## Renal cancer differentiation gene 1 protein (C4orf46) in Homo sapiens

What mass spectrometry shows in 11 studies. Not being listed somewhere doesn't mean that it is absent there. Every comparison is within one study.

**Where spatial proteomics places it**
- cytosol, including cytoskeleton — HCC827 cells
- cytosol — HEK293 cells

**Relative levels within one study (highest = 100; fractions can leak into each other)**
- BT-549 cells 100, MDA-MB-453 cells 66, HCC1937 cells 45, MDA-MB-231 cells 41, down to SUM185PE cells 22
- Jurkat cells 100, REH cells 95, MOLT-4 cells 82, PF-382 cells 75, down to BE-13 cells 21

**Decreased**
- human 1BR3-hTERT immortalized fibroblasts; 6 Gy irradiation (48 h) vs untreated, in PBRM1 knockout cells: 4.8-fold (n=2)
- human A431 epidermoid carcinoma cells; gefitinib (48 h) vs untreated, both with control siRNA: 1.9-fold (n=3)
- human HEK293T cells; 10-fold excess cysteine vs complete medium (24 h): 2.1-fold (n=4)
- human MM.1S multiple myeloma cells; palbociclib (24 h) vs DMSO: 2-fold (n=2)
- human MM.1S multiple myeloma cells; YKL-06-102 (24 h) vs DMSO: 1.9-fold (n=2)
- human NCI-H1944 lung adenocarcinoma cells; IFN-γ (24 h) vs no IFN-γ, both with negative control siRNA: 1.5-fold (n=3)
- human NCI-H1944 lung adenocarcinoma cells; IFN-γ (48 h) vs no IFN-γ, both with negative control siRNA: 2.3-fold (n=3)
- human NCI-H1944 lung adenocarcinoma cells; IFN-γ (24 h) vs no IFN-γ, both with PTP4A1 siRNA: 1.6-fold (n=3)
- human NCI-H1944 lung adenocarcinoma cells; IFN-γ (48 h) vs no IFN-γ, both with PTP4A1 siRNA: 2.2-fold (n=3)
- human PANC-1 pancreatic carcinoma cells; vvDD-IL2 vaccinia virus infection vs mock: 1.4-fold (n=4)
- human PANC-1 pancreatic cancer cells; PRLX-93936 (500 nM, 10 h) vs DMSO: 4.8-fold (n=3)